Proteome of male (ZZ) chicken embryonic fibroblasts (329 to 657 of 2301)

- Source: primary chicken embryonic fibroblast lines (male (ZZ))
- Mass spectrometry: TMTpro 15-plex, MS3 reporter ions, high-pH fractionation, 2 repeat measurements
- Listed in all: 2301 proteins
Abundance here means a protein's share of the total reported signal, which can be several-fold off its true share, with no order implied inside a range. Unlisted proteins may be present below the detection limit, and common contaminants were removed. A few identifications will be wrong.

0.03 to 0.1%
gene name,protein
A0A8V0X4N2,Eukaryotic translation initiation factor 3 subunit C N-terminal domain-containing protein
A0A8V0ZA37,submitted name: Tensin 1
A0A8V1APT6,Myosin tail domain-containing protein
A4ZZ65,submitted name: Calpain
AACS,Acetoacetyl-CoA synthetase
ACAD9,submitted name: Acyl-CoA dehydrogenase family member 9
ACO2,"Aconitate hydratase, mitochondrial"
ACTR2,Actin-related protein 2
ACTR3,Actin-related protein 3
ADSS1,Adenylosuccinate synthetase isozyme 1
AIMP1,submitted name: Aminoacyl tRNA synthetase complex interacting multifunctional protein 1
ANXA11,Annexin
AP1B1,AP complex subunit beta
AP3B1,AP-3 complex subunit beta
API5,submitted name: Apoptosis inhibitor 5
ARF1,ADP-ribosylation factor
ARHGAP1,submitted name: Rho GTPase activating protein 1
ARHGDIB,submitted name: Rho GDP dissociation inhibitor beta
ARPC2,Arp2/3 complex 34 kDa subunit
ATIC,Bifunctional purine biosynthesis protein ATIC
ATP1B3,Sodium/potassium-transporting ATPase subunit beta
ATP2B4,Calcium-transporting ATPase
ATP5C1,ATP synthase subunit gamma
ATP5H,"ATP synthase subunit d, mitochondrial"
ATP5J,"ATP synthase-coupling factor 6, mitochondrial"
ATXN2,submitted name: Ataxin 2
BCAP29,Endoplasmic reticulum transmembrane protein
BCAT1,Branched-chain-amino-acid aminotransferase
BCLAF1,submitted name: BCL2 associated transcription factor 1
BRT-2,submitted name: Beta-tropomyosin
BZW1,submitted name: Basic leucine zipper and W2 domains 1
CAND1,submitted name: Cullin associated and neddylation dissociated 1
CAPG,"submitted name: Capping actin protein, gelsolin like"
CAPZA1,F-actin-capping protein subunit alpha-1
CAPZB,F-actin-capping protein subunit beta isoforms 1 and 2
CARS,cysteine--tRNA ligase
CD109,submitted name: CD109 molecule
CD99,submitted name: CD99 molecule (human Xg blood group)
CDC42BPB,non-specific serine/threonine protein kinase
CKB,creatine kinase
CLIC4,submitted name: Chloride intracellular channel 4
CLINT1,submitted name: Clathrin interactor 1
CLIP1,submitted name: CAP-Gly domain containing linker protein 1
CMPK,UMP-CMP kinase
COL11A1,submitted name: Collagen type XI alpha 1 chain
COL6A2,submitted name: Collagen type VI alpha 2 chain
COPZ1,Coatomer subunit zeta
CPSF6,Cleavage and polyadenylation specificity factor subunit 6
CSDE1,submitted name: Cold shock domain containing E1
CTNNA1,submitted name: Catenin alpha 1
CTNND1,submitted name: Catenin delta 1
CTSB,Cathepsin B
CTSD,Cathepsin D
DBN1,Drebrin
DBNL,submitted name: Drebrin like
DCTN1,Dynactin subunit 1
DCTN2,submitted name: Dynactin subunit 2
DCTN3,submitted name: Dynactin subunit 3
DDB1,DNA damage-binding protein 1
DDX1,ATP-dependent RNA helicase
DDX17,submitted name: DEAD-box helicase 17
DDX21,RNA helicase
DDX39B,Spliceosome RNA helicase DDX39B
DDX3X,RNA helicase
DDX5,Probable ATP-dependent RNA helicase DDX5
DECR1,"submitted name: 2,4-dienoyl-CoA reductase 1"
DNAJB11,submitted name: DnaJ heat shock protein family (Hsp40) member B11
DNM1L,submitted name: Dynamin 1 like
DPYSL3,submitted name: Dihydropyrimidinase like 3
DYL1,Dynein light chain
DYNC1I2,submitted name: Dynein cytoplasmic 1 intermediate chain 2
DYNC1LI2,Dynein light intermediate chain
ECI1,submitted name: Enoyl-CoA delta isomerase 1
EEF1D,submitted name: Eukaryotic translation elongation factor 1 delta
EHD3,submitted name: EH domain containing 3
EHD4,submitted name: EH domain containing 4
EIF3E,Eukaryotic translation initiation factor 3 subunit E
EIF3G,Eukaryotic translation initiation factor 3 subunit G
EIF3I,Eukaryotic translation initiation factor 3 subunit I
EIF3L,Eukaryotic translation initiation factor 3 subunit L
EIF4A3,RNA helicase
EIF4B,submitted name: Eukaryotic translation initiation factor 4B
EIF4G1,submitted name: Eukaryotic translation initiation factor 4 gamma 1
EIF5A1,Eukaryotic translation initiation factor 5A-1
ELAVL1,ELAV-like protein
EPB41L2,submitted name: Erythrocyte membrane protein band 4.1 like 2
ERC1,submitted name: ELKS/RAB6-interacting/CAST family member 1
ERGIC1,Endoplasmic reticulum-Golgi intermediate compartment protein
ERLIN1,submitted name: ER lipid raft associated 1
ESD,S-formylglutathione hydrolase
ETF1,Eukaryotic peptide chain release factor subunit 1
ETFDH,Electron transfer flavoprotein-ubiquinone oxidoreductase
EZR,submitted name: Ezrin
FABP7,submitted name: Fatty acid binding protein 7
FAM120C,submitted name: Family with sequence similarity 120A
FDPS,Farnesyl pyrophosphate synthase
FH,"Fumarate hydratase, mitochondrial"
FKBP11,peptidylprolyl isomerase
FKBP3,peptidylprolyl isomerase
FKBP7,peptidylprolyl isomerase
FMO4,submitted name: Proline rich coiled-coil 2C
FUBP1,submitted name: Far upstream element binding protein 1
GNAO1,submitted name: G protein subunit alpha o1
GOLGB1,submitted name: Golgin B1
GOPC,submitted name: Golgi associated PDZ and coiled-coil motif containing
GOT1,"Aspartate aminotransferase, cytoplasmic"
GSPT2,submitted name: G1 to S phase transition 2
HADHA,enoyl-CoA hydratase
HDGF,submitted name: Heparin binding growth factor
HIP1,submitted name: Huntingtin interacting protein 1
HK2,hexokinase
HMOX2,heme oxygenase (biliverdin-producing)
HNRNPA1,submitted name: Heteroous nuclear ribonucleoprotein A1
HNRNPA3,submitted name: Heterogeneous nuclear ribonucleoprotein A3
HNRNPAB,submitted name: Heteroous nuclear ribonucleoprotein A/B
HNRNPM,submitted name: Heteroous nuclear ribonucleoprotein M
HOOK3,submitted name: Hook microtubule tethering protein 3
HP1BP3,submitted name: Heterochromatin protein 1 binding protein 3
HPRT1,Hypoxanthine phosphoribosyltransferase
HSD17B4,submitted name: 17-beta-hydroxysteroid dehydrogenase type IV
HSPA4,Heat shock 70 kDa protein 4
HSPE1,"10 kDa heat shock protein, mitochondrial"
HSPH1,Heat shock protein 105 kDa
ILF3,submitted name: Interleukin enhancer binding factor 3-like protein
IPO5,submitted name: Importin 5
IPO7,submitted name: Importin 7
ITGA11,submitted name: Integrin subunit alpha 11
ITGA3,submitted name: Integrin subunit alpha 3
ITGA6,submitted name: Integrin subunit alpha 6
ITGAV,submitted name: Integrin subunit alpha V
LARS,leucine--tRNA ligase
LASP1,LIM and SH3 domain protein 1
LDHB,L-lactate dehydrogenase B chain
LMAN1L,"submitted name: Lectin, mannose binding 1 like"
LMCD1,submitted name: LIM and cysteine rich domains 1
LMNB1,submitted name: Lamin B1
LMOD1,submitted name: Leiomodin 1
LOC100859276,submitted name: RNA binding motif protein 4B
LOC107050559,Fructose-bisphosphate aldolase
LOC121107581,submitted name: S100 calcium binding protein A4
LOC395611,glutathione transferase
LOC423693,RNA helicase
LOC424014,Methyltransferase type 11 domain-containing protein
LPP,Lipoma-preferred partner homolog
LRPAP1,submitted name: LDL receptor related protein associated protein 1
LRPPRC,submitted name: Leucine rich pentatricopeptide repeat containing
LRRC15,submitted name: Leucine rich repeat containing 15
LUC7L2,"submitted name: LUC7 like 2, pre-mRNA splicing factor"
MAPRE1,Microtubule-associated protein RP/EB family member 1
MDH1,Malate dehydrogenase
MIF,Macrophage migration inhibitory factor
MLEC,submitted name: Malectin
MTPN,Myotrophin
MYL12A,"submitted name: Myosin, light chain 12A, regulatory, non-sarcomeric"
NAA15,"submitted name: N-alpha-acetyltransferase 15, NatA auxiliary subunit"
NAP1L1,submitted name: Nucleosome assembly protein 1 like 1
NAT1,submitted name: eIF4G-related protein NAT1
NDUFA10,"NADH dehydrogenase [ubiquinone] 1 alpha subcomplex subunit 10, mitochondrial"
NDUFA4,"submitted name: NDUFA4, mitochondrial complex associated"
NMRAL1,submitted name: NmrA like redox sensor 1
NMT1,Glycylpeptide N-tetradecanoyltransferase
NPM3,submitted name: Nucleophosmin/nucleoplasmin 3
NSF,Vesicle-fusing ATPase
NSFL1C,NSFL1 cofactor p47
O57613,submitted name: Paranemin
OLA1,Obg-like ATPase 1
OXCT1,Succinyl-CoA:3-ketoacid-coenzyme A transferase
P3H2,procollagen-proline 3-dioxygenase
P79994,DNA topoisomerase I
PACSIN2,submitted name: Protein kinase C and casein kinase substrate in neurons 2
PAICS,PurE domain-containing protein
PARP1,Poly [ADP-ribose] polymerase
PCNA,Proliferating cell nuclear antigen
PDAP1,submitted name: PDGFA associated protein 1
PDIA5,submitted name: Protein disulfide isomerase family A member 5
PFDN1,submitted name: Prefoldin subunit 1
PFN2,Profilin
PGM3,Phosphoacetylglucosamine mutase
PHB1,Prohibitin 1
PHB2,submitted name: Prohibitin 2
PPFIBP1,submitted name: PPFIA binding protein 1
PPID,submitted name: Peptidylprolyl isomerase D
PRDX3,submitted name: Peroxiredoxin 3
PRDX6,Peroxiredoxin-6
PRKAR1A,cAMP-dependent protein kinase type I-alpha regulatory subunit
PRPF8,submitted name: Pre-mRNA processing factor 8
PSAP,Prosaposin
PSMA1,Proteasome subunit alpha type
PSMA4,Proteasome subunit alpha type
PSMA7,Proteasome subunit alpha type
PSMC2,"submitted name: Proteasome 26S subunit, ATPase 2"
PSMC5,"submitted name: Proteasome 26S subunit, ATPase 5"
PSME3,submitted name: Proteasome activator subunit 3
PSPC1,Paraspeckle component 1
PTMS,submitted name: Uncharacterized protein
PTRF,submitted name: Polymerase I and transcript release factor
PXN,Paxillin
Q45KQ2,submitted name: Aggrecan promoter binding protein
Q6EE60,submitted name: Ribosomal protein L18
Q6WEB3,Thymosin beta
Q7ZZK3,"Alpha-1,4 glucan phosphorylase"
Q90YB5,submitted name: AvEna neural variant
Q90YB6,submitted name: Formin binding protein 11-related protein
QARS,glutamine--tRNA ligase
RAB10,"submitted name: RAB10, member RAS onco family"
RAB2A,Ras-related protein Rab-2A
RAB7A,"submitted name: RAB7A, member RAS oncogene family"
RAD23B,UV excision repair protein RAD23
RAN,GTP-binding nuclear protein Ran
RBMXL1,"submitted name: RNA binding motif protein, X-linked like 1"
RCJMB04_11p11,DNA replication licensing factor MCM6
RCJMB04_15i11,COP9 signalosome complex subunit 4
RCJMB04_19k4,Signal recognition particle receptor subunit beta
RCJMB04_1j5,Ras GTPase-activating protein-binding protein 1
RCJMB04_21c16,SH3 domain-binding glutamic acid-rich-like protein
RCJMB04_2o24,serine--tRNA ligase
RCJMB04_32j6,Proteasome subunit alpha type
RCJMB04_34p20,60S ribosomal protein L28
RCN2,submitted name: Reticulocalbin 2
RDX,submitted name: Radixin
ROCK2,non-specific serine/threonine protein kinase
RPL11,60S ribosomal protein L11
RPL13,Large ribosomal subunit protein eL13
RPL15,Ribosomal protein L15
RPL22,Large ribosomal subunit protein eL22
RPL26L1,submitted name: Ribosomal protein L26 like 1
RPL30,Large ribosomal subunit protein eL30
RPL31,60S ribosomal protein L31
RPL35,60S ribosomal protein L35
RPL35A,60S ribosomal protein L35a
RPL8,60S ribosomal protein L8
RPL9,60S ribosomal protein L9
RPS12,Small ribosomal subunit protein eS12
RPS16,submitted name: Ribosomal protein S16
RPS24,40S ribosomal protein S24
RPS27A,Ubiquitin-40S ribosomal protein S27a
RPS6,40S ribosomal protein S6
RRAD,"submitted name: RRAD, Ras related glycolysis inhibitor and calcium channel regulator"
RTN3,Reticulon
RTRAF,"RNA transcription, translation and transport factor protein"
RUVBL1,RuvB-like helicase
S100A11,Protein S100-A11
SACM1L,submitted name: SAC1 suppressor of actin mutations 1-like (yeast)
SAR1A,GTP-binding protein SAR1a
SCP2,Sterol carrier protein 2
SEC13,"submitted name: SEC13 homolog, nuclear pore and COPII coat complex component"
SEC23A,Protein transport protein SEC23
SEC24C,SC24C protein
SEC24D,"submitted name: SEC24 homolog D, COPII coat complex component"
SEC61A1,submitted name: SEC61 translocon subunit alpha 1
SEC62,Translocation protein SEC62
SEPTIN11,submitted name: Septin 11
SEPTIN2,Septin
SEPTIN5,Septin
SEPTIN9,submitted name: Septin 9
SF3B1,submitted name: Splicing factor 3b subunit 1
SF3B3,submitted name: Splicing factor 3b subunit 3
SFXN1,Sidoreflexin
SGTA,submitted name: Small glutamine rich tetratricopeptide repeat containing alpha
SH3GL1,"submitted name: SH3 domain containing GRB2 like 1, endophilin A2"
SLC25A3,"Phosphate carrier protein, mitochondrial"
SLC37A4,40S ribosomal protein S25
SLK,non-specific serine/threonine protein kinase
SMARCC2,"submitted name: SWI/SNF related, matrix associated, actin dependent regulator of chromatin subfamily c member 2"
SMC1,Structural maintenance of chromosomes protein
SMC3,Structural maintenance of chromosomes protein
SNX1,Sorting nexin-1
SOD1,Superoxide dismutase
SPECC1,submitted name: Sperm antigen with calponin homology and coiled-coil domains 1
SRP54,Signal recognition particle 54 kDa protein
SRP68,Signal recognition particle subunit SRP68
SRSF6,submitted name: Serine and arginine rich splicing factor 6
SSB,submitted name: Sjogren syndrome antigen B
STAU2,Double-stranded RNA-binding protein Staufen homolog 2
STK26,submitted name: Serine/threonine protein kinase 26
STMN1,Stathmin
SYNM,submitted name: Synemin
TALDO1,Transaldolase
TES,Testin
TFG,submitted name: Trafficking from ER to golgi regulator
THOP1,submitted name: Thimet oligopeptidase 1
THRAP3,submitted name: Thyroid hormone receptor associated protein 3
THY1,submitted name: Thy-1 cell surface antigen
TMEM43,submitted name: Transmembrane protein 43
TMOD3,submitted name: Tropomodulin 3
TPD52L2,submitted name: Tumor protein D52 like 2
TPP2,Tripeptidyl-peptidase 2
TUBB6,Tubulin beta chain
TXNL1,PITH domain-containing protein
UBA2,SUMO-activating enzyme subunit 2
UBAP2L,submitted name: Ubiquitin associated protein 2 like
USP14,Ubiquitin carboxyl-terminal hydrolase
USP47,Ubiquitin carboxyl-terminal hydrolase 47
VDAC3,Voltage-dependent anion-selective channel protein 3
VPS29,Vacuolar protein sorting-associated protein 29
VPS35,Vacuolar protein sorting-associated protein 35
YARS,Tyrosine--tRNA ligase
YBX3,submitted name: Y-box binding protein 3
YTHDF3,YTH domain-containing family protein
YWHAG,submitted name: Tyrosine 3-monooxygenase/tryptophan 5-monooxygenase activation protein gamma
ZYX,submitted name: Zyxin

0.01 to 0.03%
gene,protein name
AHCY,submitted name: Adenosylhomocysteinase
ANXA4,Annexin
COL3A1,submitted name: Collagen type III alpha 1 chain
COL5A2,submitted name: Collagen type V alpha 2 chain
CSE1L,Exportin-2
EEA1,submitted name: Early endosome antigen 1
EIF2A,Eukaryotic translation initiation factor 2A
EMC8,submitted name: ER membrane protein complex subunit 8
GLRX3,submitted name: Glutaredoxin 3
JUP,submitted name: Junction plakoglobin
LOC107050492,submitted name: Glutathione S-transferase mu 3
MTHFD1,"C-1-tetrahydrofolate synthase, cytoplasmic"
MVP,Major vault protein
PPP1R12A,Protein phosphatase 1 regulatory subunit
PPP2CA,Serine/threonine-protein phosphatase
PTBP1,Polypyrimidine tract-binding protein 1
RAB18,Ras-related protein Rab-18
RCJMB04_10n18,Clathrin light chain
RCJMB04_17k12,Leukotriene A(4) hydrolase
RPL32,submitted name: Ribosomal protein L32
RPS26,40S ribosomal protein S26
SH3PXD2B,submitted name: SH3 and PX domains 2B
SNX32,Sorting nexin
SRSF5,submitted name: Serine and arginine rich splicing factor 5
TWF2,submitted name: Twinfilin actin binding protein 2
UBE2N,submitted name: Ubiquitin conjugating enzyme E2 N
USP9Y,ubiquitinyl hydrolase 1
UTRN,submitted name: Utrophin